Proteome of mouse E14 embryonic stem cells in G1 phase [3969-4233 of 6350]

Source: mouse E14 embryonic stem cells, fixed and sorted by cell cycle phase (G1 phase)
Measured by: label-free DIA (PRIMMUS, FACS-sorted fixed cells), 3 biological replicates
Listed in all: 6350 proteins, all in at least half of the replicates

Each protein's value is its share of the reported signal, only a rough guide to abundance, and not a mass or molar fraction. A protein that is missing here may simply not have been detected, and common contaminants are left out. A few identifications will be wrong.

Ak3 (GTP:AMP phosphotransferase AK3, mitochondrial) [Q9WTP7]: 19 ppm; B4galt1 (Beta-1,4-galactosyltransferase 1) [P15535]: 19 ppm; Nherf2 (Na(+)/H(+) exchange regulatory cofactor NHE-RF2) [Q9JHL1]: 19 ppm; Men1 (Menin) [O88559]: 19 ppm; Naa16 (N-alpha-acetyltransferase 16, NatA auxiliary subunit) [Q9DBB4]: 19 ppm; Rab11fip1 (Rab11 family-interacting protein 1) [Q9D620]: 19 ppm; Necap2 (Adaptin ear-binding coat-associated protein 2) [Q9D1J1]: 19 ppm; Dffa (DNA fragmentation factor subunit alpha) [O54786]: 19 ppm; Ptpn6 (Tyrosine-protein phosphatase non-receptor type 6) [P29351]: 19 ppm; Tacc1 (Transforming acidic coiled-coil-containing protein 1) [Q6Y685]: 19 ppm; Taf11 (Transcription initiation factor TFIID subunit 11) [Q99JX1]: 19 ppm; Slc35b2 (Adenosine 3'-phospho 5'-phosphosulfate transporter 1) [Q91ZN5]: 19 ppm; Hsdl2 (Hydroxysteroid dehydrogenase-like protein 2) [Q2TPA8]: 19 ppm; Nxt1 (NTF2-related export protein 1) [Q9QZV9]: 19 ppm, detected in 2 of 3; Cdc20 (Cell division cycle protein 20 homolog) [Q9JJ66]: 19 ppm; Wdr11 (WD repeat-containing protein 11) [Q8K1X1]: 19 ppm; Cars2 (Probable cysteine--tRNA ligase, mitochondrial) [Q8BYM8]: 19 ppm; Arl6ip4 (ADP-ribosylation factor-like protein 6-interacting protein 4) [Q9JM93]: 19 ppm; Nme4 (Nucleoside diphosphate kinase, mitochondrial) [Q9WV84]: 19 ppm; Bet1l (BET1-like protein) [O35153]: 19 ppm; Iqgap2 (Ras GTPase-activating-like protein IQGAP2) [Q3UQ44]: 19 ppm; Pcgf6 (Polycomb group RING finger protein 6) [Q99NA9]: 19 ppm; Tbc1d1 (TBC1 domain family member 1) [Q60949]: 19 ppm; Chek2 (Serine/threonine-protein kinase Chk2) [Q9Z265]: 19 ppm; Chmp2b (Charged multivesicular body protein 2b) [Q8BJF9]: 19 ppm, detected in 2 of 3; Anpep (Aminopeptidase N) [P97449]: 19 ppm; Tnrc6a (Trinucleotide repeat-containing gene 6A protein) [Q3UHK8]: 19 ppm.
S100pbp (S100P-binding protein) [Q9D5K4]: 19 ppm; Ly75 (Lymphocyte antigen 75) [Q60767]: 19 ppm; Rbm12b2 (RNA-binding protein 12B-B) [Q66JV4]: 19 ppm; Ciao1 (Probable cytosolic iron-sulfur protein assembly protein CIAO1) [Q99KN2]: 19 ppm; Golga4 (Golgin subfamily A member 4) [Q91VW5]: 19 ppm; Aebp2 (Zinc finger protein AEBP2) [Q9Z248]: 19 ppm; Aspm (Abnormal spindle-like microcephaly-associated protein homolog) [Q8CJ27]: 19 ppm; Alkbh5 (RNA demethylase ALKBH5) [Q3TSG4]: 19 ppm; Acadl (Long-chain specific acyl-CoA dehydrogenase, mitochondrial) [P51174]: 19 ppm; Xpnpep3 (Xaa-Pro aminopeptidase 3) [B7ZMP1]: 19 ppm; Brca1 (Breast cancer type 1 susceptibility protein homolog) [P48754]: 19 ppm; Thap11 (THAP domain-containing protein 11) [Q9JJD0]: 19 ppm; Timm10b (Mitochondrial import inner membrane translocase subunit Tim10 B) [Q9WV96]: 19 ppm; Syce1 (Synaptonemal complex central element protein 1) [Q9D495]: 19 ppm; Alg2 (Alpha-1,3/1,6-mannosyltransferase ALG2) [Q9DBE8]: 19 ppm; Lama5 (Laminin subunit alpha-5) [Q61001]: 19 ppm; Me1 (NADP-dependent malic enzyme) [P06801]: 19 ppm; Actr10 (Actin-related protein 10) [Q9QZB7]: 19 ppm; Ldlr (Low-density lipoprotein receptor) [P35951]: 19 ppm; Gcfc2 (Intron Large complex component GCFC2) [Q8BKT3]: 19 ppm; Hars2 (Histidine--tRNA ligase, mitochondrial) [Q99KK9]: 19 ppm; Slc1a5 (Neutral amino acid transporter B(0)) [P51912]: 19 ppm; Cog7 (Conserved oligomeric Golgi complex subunit 7) [Q3UM29]: 19 ppm; Gtf2h1 (General transcription factor IIH subunit 1) [Q9DBA9]: 19 ppm; Atm (Serine-protein kinase ATM) [Q62388]: 19 ppm; Taok1 (Serine/threonine-protein kinase TAO1) [Q5F2E8]: 19 ppm; Slc25a40 (Mitochondrial glutathione transporter SLC25A40) [Q8BGP6]: 19 ppm.
Haus7 (HAUS augmin-like complex subunit 7) [Q8BKT8]: 19 ppm; Usp16 (Ubiquitin carboxyl-terminal hydrolase 16) [Q99LG0]: 19 ppm; Cenpc (Centromere protein C) [P49452]: 19 ppm; Scaf1 (Splicing factor, arginine/serine-rich 19) [Q5U4C3]: 19 ppm; Grtp1 (Growth hormone-regulated TBC protein 1) [Q9D3N8]: 19 ppm; Tdrp (Testis development-related protein) [Q8C5P7]: 19 ppm; Asf1b (Histone chaperone ASF1B) [Q9DAP7]: 19 ppm; Fmnl3 (Formin-like protein 3) [Q6ZPF4]: 19 ppm; Clgn (Calmegin) [P52194]: 19 ppm; Ints9 (Integrator complex subunit 9) [Q8K114]: 19 ppm; Tars3 (Threonine--tRNA ligase 2, cytoplasmic) [Q8BLY2]: 19 ppm; Taf12 (Transcription initiation factor TFIID subunit 12) [Q8VE65]: 19 ppm; Dctn4 (Dynactin subunit 4) [Q8CBY8]: 19 ppm; Ppp1r21 (Protein phosphatase 1 regulatory subunit 21) [Q3TDD9]: 19 ppm; Mtnap1 (Mitochondrial nucleoid-associated protein 1) [Q6PIX9]: 19 ppm; Mrpl33 (Large ribosomal subunit protein bL33m) [Q9CQP0]: 19 ppm; Rb1cc1 (RB1-inducible coiled-coil protein 1) [Q9ESK9]: 19 ppm; Nrbp1 (Nuclear receptor-binding protein) [Q99J45]: 19 ppm; Psmb8 (Proteasome subunit beta type-8) [P28063]: 19 ppm, detected in 2 of 3; Bicd2 (Protein bicaudal D homolog 2) [Q921C5]: 19 ppm; Tanc1 (Protein TANC1) [Q0VGY8]: 19 ppm; Mrm3 (rRNA methyltransferase 3, mitochondrial) [Q5ND52]: 19 ppm; Ephx2 (Bifunctional epoxide hydrolase 2) [P34914]: 19 ppm; Stk26 (Serine/threonine-protein kinase 26) [Q99JT2]: 19 ppm; Pecam1 (Platelet endothelial cell adhesion molecule) [Q08481]: 19 ppm, detected in 2 of 3; Nnt (NAD(P) transhydrogenase, mitochondrial) [Q61941]: 19 ppm; Bend3 (BEN domain-containing protein 3) [Q6PAL0]: 19 ppm.
Snx17 (Sorting nexin-17) [Q8BVL3]: 19 ppm; Znhit2 (Zinc finger HIT domain-containing protein 2) [Q9QY66]: 19 ppm; Fkbp10 (Peptidyl-prolyl cis-trans isomerase FKBP10) [Q61576]: 18 ppm; Exoc8 (Exocyst complex component 8) [Q6PGF7]: 18 ppm; Znf143 (Zinc finger protein 143) [O70230]: 18 ppm; Carmil1 (F-actin-uncapping protein LRRC16A) [Q6EDY6]: 18 ppm; Qser1 (Glutamine and serine-rich protein 1) [A0A338P6K9]: 18 ppm; Tbp (TATA-box-binding protein) [P29037]: 18 ppm; Trappc13 (Trafficking protein particle complex subunit 13) [Q3TIR1]: 18 ppm; Slc35f2 (Solute carrier family 35 member F2) [Q7TML3]: 18 ppm; Anapc16 (Anaphase-promoting complex subunit 16) [Q9CPV2]: 18 ppm; Smg5 (Nonsense-mediated mRNA decay factor SMG5) [Q6ZPY2]: 18 ppm; Tradd (Tumor necrosis factor receptor type 1-associated DEATH domain protein) [Q3U0V2]: 18 ppm, detected in 2 of 3; Cbfa2t2 (Protein CBFA2T2) [O70374]: 18 ppm; Abhd11 (sn-1-specific diacylglycerol lipase ABHD11) [Q8K4F5]: 18 ppm; Vwa5a (von Willebrand factor A domain-containing protein 5A) [Q99KC8]: 18 ppm; Mapre2 (Microtubule-associated protein RP/EB family member 2) [Q8R001]: 18 ppm; Aff4 (AF4/FMR2 family member 4) [Q9ESC8]: 18 ppm; Gemin8 (Gem-associated protein 8) [Q8BHE1]: 18 ppm; Gstz1 (Maleylacetoacetate isomerase) [Q9WVL0]: 18 ppm; Odf2 (Outer dense fiber protein 2) [A3KGV1]: 18 ppm; Parl (Presenilin-associated rhomboid-like protein, mitochondrial) [Q5XJY4]: 18 ppm; Sh3d19 (SH3 domain-containing protein 19) [Q91X43]: 18 ppm; Ercc2 (General transcription and DNA repair factor IIH helicase subunit XPD) [O08811]: 18 ppm; Id1 (DNA-binding protein inhibitor ID-1) [P20067]: 18 ppm; Atp6v0a1 (V-type proton ATPase 116 kDa subunit a 1) [Q9Z1G4]: 18 ppm; Smug1 (Single-strand selective monofunctional uracil DNA glycosylase) [Q6P5C5]: 18 ppm.
Bcl2l13 (Bcl-2-like protein 13) [P59017]: 18 ppm; Ppp1r2 (Protein phosphatase inhibitor 2) [Q9DCL8]: 18 ppm; Pcyt2 (Ethanolamine-phosphate cytidylyltransferase) [Q922E4]: 18 ppm; Glmp (Glycosylated lysosomal membrane protein) [Q9JHJ3]: 18 ppm; Tmsb4x (Thymosin beta-4) [P20065]: 18 ppm, detected in 2 of 3; Tulp3 (Tubby-related protein 3) [O88413]: 18 ppm; Derpc (Decreased expression in renal and prostate cancer protein) [P0CG14]: 18 ppm; Gbf1 (Golgi-specific brefeldin A-resistance guanine nucleotide exchange factor 1) [Q6DFZ1]: 18 ppm; Cnnm2 (Metal transporter CNNM2) [Q3TWN3]: 18 ppm; Dus2 (tRNA-dihydrouridine(20) synthase [NAD(P)+]-like) [Q9D7B1]: 18 ppm; Ccdc93 (Coiled-coil domain-containing protein 93) [Q7TQK5]: 18 ppm; Rnf126 (E3 ubiquitin-protein ligase RNF126) [Q91YL2]: 18 ppm; Cox7a1 (Cytochrome c oxidase subunit 7A1, mitochondrial) [P56392]: 18 ppm; Ube2g2 (Ubiquitin-conjugating enzyme E2 G2) [P60605]: 18 ppm; Phf20 (PHD finger protein 20) [Q8BLG0]: 18 ppm; Atg3 (Ubiquitin-like-conjugating enzyme ATG3) [Q9CPX6]: 18 ppm; Tmem131 (Transmembrane protein 131) [O70472]: 18 ppm; Slc20a1 (Sodium-dependent phosphate transporter 1) [Q61609]: 18 ppm; Tcf7 (Transcription factor 7) [Q00417]: 18 ppm; Nol4l (Nucleolar protein 4-like) [Q6DIB4]: 18 ppm; Patl1 (Protein PAT1 homolog 1) [Q3TC46]: 18 ppm; Trim3 (Tripartite motif-containing protein 3) [Q9R1R2]: 18 ppm, detected in 2 of 3; Tdrd3 (Tudor domain-containing protein 3) [Q91W18]: 18 ppm; Ssna1 (Microtubule nucleation factor SSNA1) [Q9JJ94]: 18 ppm; Paip1 (Polyadenylate-binding protein-interacting protein 1) [Q8VE62]: 18 ppm; Ctsz (Cathepsin Z) [Q9WUU7]: 18 ppm, detected in 2 of 3; Wdr73 (Integrator complex assembly factor WDR73) [Q9CWR1]: 18 ppm.
Ergic2 (Endoplasmic reticulum-Golgi intermediate compartment protein 2) [Q9CR89]: 18 ppm; Q91V76 (Ester hydrolase C11orf54 homolog): 18 ppm; Htt (Huntingtin) [P42859]: 18 ppm; Hpcal1 (Hippocalcin-like protein 1) [P62748]: 18 ppm; Aptx (Aprataxin) [Q7TQC5]: 18 ppm; Rbl1 (Retinoblastoma-like protein 1) [Q64701]: 18 ppm; Prr12 (Proline-rich protein 12) [E9PYL2]: 18 ppm; Map2k6 (Dual specificity mitogen-activated protein kinase kinase 6) [P70236]: 18 ppm; Rnf214 (RING finger protein 214) [Q8BFU3]: 18 ppm; Mpst (3-mercaptopyruvate sulfurtransferase) [Q99J99]: 18 ppm; Tubgcp3 (Gamma-tubulin complex component 3) [P58854]: 18 ppm; Brms1 (Breast cancer metastasis-suppressor 1 homolog) [Q99N20]: 18 ppm; Zcchc4 (rRNA N(6)-adenosine-methyltransferase ZCCHC4) [Q8BKW4]: 18 ppm; Pigu (GPI-anchor transamidase component PIGU) [Q8K358]: 18 ppm; Acsl5 (Long-chain-fatty-acid--CoA ligase 5) [Q8JZR0]: 18 ppm; Sh3bp1 (SH3 domain-binding protein 1) [P55194]: 18 ppm; Cxxc1 (CXXC-type zinc finger protein 1) [Q9CWW7]: 18 ppm; Anks1a (Ankyrin repeat and SAM domain-containing protein 1A) [P59672]: 18 ppm; Itsn2 (Intersectin-2) [Q9Z0R6]: 18 ppm; Fcho2 (F-BAR domain only protein 2) [Q3UQN2]: 18 ppm; Tbc1d10a (TBC1 domain family member 10A) [P58802]: 18 ppm; Stxbp2 (Syntaxin-binding protein 2) [Q64324]: 18 ppm; Lancl2 (LanC-like protein 2) [Q9JJK2]: 18 ppm; Abr (Active breakpoint cluster region-related protein) [Q5SSL4]: 18 ppm; Rrp36 (Ribosomal RNA processing protein 36 homolog) [Q3UFY0]: 18 ppm; Ptcd1 (Pentatricopeptide repeat-containing protein 1, mitochondrial) [Q8C2E4]: 18 ppm; Ripk1 (Receptor-interacting serine/threonine-protein kinase 1) [Q60855]: 18 ppm.
Mmtag2 (Multiple myeloma tumor-associated protein 2 homolog) [Q99LX5]: 18 ppm; Ino80b (INO80 complex subunit B) [Q99PT3]: 18 ppm; Znf318 (Zinc finger protein 318) [Q99PP2]: 18 ppm; Jade3 (Protein Jade-3) [Q6IE82]: 18 ppm; Tor1aip1 (Torsin-1A-interacting protein 1) [Q921T2]: 18 ppm; Rbm47 (RNA-binding protein 47) [Q91WT8]: 18 ppm; Bag5 (BAG family molecular chaperone regulator 5) [Q8CI32]: 18 ppm; Usp34 (Ubiquitin carboxyl-terminal hydrolase 34) [Q6ZQ93]: 18 ppm; Rbfa (Putative ribosome-binding factor A, mitochondrial) [Q6P3B9]: 18 ppm; Sdcbp (Syntenin-1) [O08992]: 18 ppm; Spast (Spastin) [Q9QYY8]: 18 ppm; Arl8a (ADP-ribosylation factor-like protein 8A) [Q8VEH3]: 18 ppm, detected in 2 of 3; Zmynd11 (Zinc finger MYND domain-containing protein 11) [Q8R5C8]: 18 ppm; Ggct (Gamma-glutamylcyclotransferase) [Q9D7X8]: 18 ppm; Elp6 (Elongator complex protein 6) [Q8BK75]: 18 ppm; Ccnc (Cyclin-C) [Q62447]: 18 ppm; Commd7 (COMM domain-containing protein 7) [Q8BG94]: 18 ppm; Fkbp15 (FK506-binding protein 15) [Q6P9Q6]: 18 ppm; Dock7 (Dedicator of cytokinesis protein 7) [Q8R1A4]: 18 ppm; Q8R3Y5 (Uncharacterized protein C19orf47 homolog): 18 ppm; Mrrf (Ribosome-recycling factor, mitochondrial) [Q9D6S7]: 18 ppm; Pkn1 (Serine/threonine-protein kinase N1) [P70268]: 18 ppm; Cdkal1 (Threonylcarbamoyladenosine tRNA methylthiotransferase) [Q91WE6]: 18 ppm; Samd4b (Protein Smaug homolog 2) [Q80XS6]: 18 ppm; Pcyox1 (Prenylcysteine oxidase 1) [Q9CQF9]: 18 ppm; Rab22a (Ras-related protein Rab-22A) [P35285]: 18 ppm; Prpf39 (Pre-mRNA-processing factor 39) [Q8K2Z2]: 18 ppm.
Arid5b (AT-rich interactive domain-containing protein 5B) [Q8BM75]: 18 ppm; Trpc5 (Short transient receptor potential channel 5) [Q9QX29]: 18 ppm; Spindoc (Spindlin interactor and repressor of chromatin-binding protein) [Q05AH6]: 18 ppm; Plekha2 (Pleckstrin homology domain-containing family A member 2) [Q9ERS5]: 18 ppm, detected in 2 of 3; Kbtbd8 (Kelch repeat and BTB domain-containing protein 8) [Q3UQV5]: 18 ppm; Uqcc3 (Ubiquinol-cytochrome-c reductase complex assembly factor 3) [Q8K2T4]: 18 ppm; Nab2 (NGFI-A-binding protein 2) [Q61127]: 18 ppm; Dgat1 (Diacylglycerol O-acyltransferase 1) [Q9Z2A7]: 18 ppm; Papolg (Poly(A) polymerase gamma) [Q6PCL9]: 18 ppm; Rbms1 (RNA-binding motif, single-stranded-interacting protein 1) [Q91W59]: 18 ppm; Ncam1 (Neural cell adhesion molecule 1) [P13595]: 18 ppm; Atxn3 (Ataxin-3) [Q9CVD2]: 18 ppm; Wac (WW domain-containing adapter protein with coiled-coil) [Q924H7]: 18 ppm; Knstrn (Small kinetochore-associated protein) [Q9D9Z1]: 18 ppm; Tsen54 (tRNA-splicing endonuclease subunit Sen54) [Q8C2A2]: 18 ppm; Cblb (E3 ubiquitin-protein ligase CBL-B) [Q3TTA7]: 18 ppm, detected in 2 of 3; Pals1 (Protein PALS1) [Q9JLB2]: 18 ppm; Ptges2 (Prostaglandin E synthase 2) [Q8BWM0]: 17 ppm; Stx18 (Syntaxin-18) [Q8VDS8]: 17 ppm; Gcc2 (GRIP and coiled-coil domain-containing protein 2) [Q8CHG3]: 17 ppm; Selenof (Selenoprotein F) [Q9ERR7]: 17 ppm; Mdp1 (Magnesium-dependent phosphatase 1) [Q9D967]: 17 ppm; Arap1 (Arf-GAP with Rho-GAP domain, ANK repeat and PH domain-containing protein 1) [Q4LDD4]: 17 ppm; Specc1l (Cytospin-A) [Q2KN98]: 17 ppm; Mtmr2 (Phosphatidylinositol-3,5-bisphosphate 3-phosphatase MTMR2) [Q9Z2D1]: 17 ppm; Phka2 (Phosphorylase b kinase regulatory subunit alpha, liver isoform) [Q8BWJ3]: 17 ppm; Jagn1 (Protein jagunal homolog 1) [Q5XKN4]: 17 ppm.
Fcsk (L-fucose kinase) [Q7TMC8]: 17 ppm; Ccm2 (Cerebral cavernous malformations protein 2 homolog) [Q8K2Y9]: 17 ppm; Nepro (Nucleolus and neural progenitor protein) [Q8R2U2]: 17 ppm; Ino80 (Chromatin-remodeling ATPase INO80) [Q6ZPV2]: 17 ppm; Prkrip1 (PRKR-interacting protein 1) [Q9CWV6]: 17 ppm; Cyth1 (Cytohesin-1) [Q9QX11]: 17 ppm; Kdsr (3-ketodihydrosphingosine reductase) [Q6GV12]: 17 ppm; Kansl1 (KAT8 regulatory NSL complex subunit 1) [Q80TG1]: 17 ppm; Ate1 (Arginyl-tRNA--protein transferase 1) [Q9Z2A5]: 17 ppm; Slc27a2 (Long-chain fatty acid transport protein 2) [O35488]: 17 ppm; Slc12a4 (Solute carrier family 12 member 4) [Q9JIS8]: 17 ppm; Atpaf1 (ATP synthase mitochondrial F1 complex assembly factor 1) [Q811I0]: 17 ppm; Paat (ATPase PAAT) [Q9D2Q3]: 17 ppm; Phyh (Phytanoyl-CoA dioxygenase, peroxisomal) [O35386]: 17 ppm; Ciao2a (Cytosolic iron-sulfur assembly component 2A) [Q9DCL2]: 17 ppm; Hdhd5 (Haloacid dehalogenase-like hydrolase domain-containing 5) [Q91WM2]: 17 ppm; Ncor2 (Nuclear receptor corepressor 2) [Q9WU42]: 17 ppm; Vps26c (Vacuolar protein sorting-associated protein 26C) [O35075]: 17 ppm; Mif4gd (MIF4G domain-containing protein) [Q3UBZ5]: 17 ppm; Gpa33 (Cell surface A33 antigen) [Q9JKA5]: 17 ppm; Gpx7 (Glutathione peroxidase 7) [Q99LJ6]: 17 ppm; Pdxk (Pyridoxal kinase) [Q8K183]: 17 ppm; Hook1 (Protein Hook homolog 1) [Q8BIL5]: 17 ppm; Rnf17 (RING finger protein 17) [Q99MV7]: 17 ppm; Crip2 (Cysteine-rich protein 2) [Q9DCT8]: 17 ppm; Map7 (Ensconsin) [O88735]: 17 ppm; Manba (Beta-mannosidase) [Q8K2I4]: 17 ppm.
Lpp (Lipoma-preferred partner homolog) [Q8BFW7]: 17 ppm; H3-5 (Histone H3.3C) [P02301]: 17 ppm; Chmp1b1 (Charged multivesicular body protein 1B1) [Q99LU0]: 17 ppm; Rxra (Retinoic acid receptor RXR-alpha) [P28700]: 17 ppm; Vps33b (Vacuolar protein sorting-associated protein 33B) [P59016]: 17 ppm; Slx4ip (Protein SLX4IP) [Q9D7Y9]: 17 ppm; Prkaca (cAMP-dependent protein kinase catalytic subunit alpha) [P05132]: 17 ppm; Nt5dc1 (5'-nucleotidase domain-containing protein 1) [Q8C5P5]: 17 ppm; Amfr (E3 ubiquitin-protein ligase AMFR) [Q9R049]: 17 ppm; Sh3bp4 (SH3 domain-binding protein 4) [Q921I6]: 17 ppm; Mtg1 (Mitochondrial ribosome-associated GTPase 1) [Q8R2R6]: 17 ppm, detected in 2 of 3; Brwd1 (Bromodomain and WD repeat-containing protein 1) [Q921C3]: 17 ppm; Dgcr8 (Microprocessor complex subunit DGCR8) [Q9EQM6]: 17 ppm; Trip6 (Thyroid receptor-interacting protein 6) [Q9Z1Y4]: 17 ppm; Hmga2 (High mobility group protein HMGI-C) [P52927]: 17 ppm; Ska1 (SKA complex subunit 1) [Q9CPV1]: 17 ppm; Prodh (Proline dehydrogenase 1, mitochondrial) [Q9WU79]: 17 ppm; Rnpep (Aminopeptidase B) [Q8VCT3]: 17 ppm; Ccdc90b (Coiled-coil domain-containing protein 90B, mitochondrial) [Q8C3X2]: 17 ppm; Itsn1 (Intersectin-1) [Q9Z0R4]: 17 ppm; Susd2 (Sushi domain-containing protein 2) [Q9DBX3]: 17 ppm; Vps39 (Vam6/Vps39-like protein) [Q8R5L3]: 17 ppm.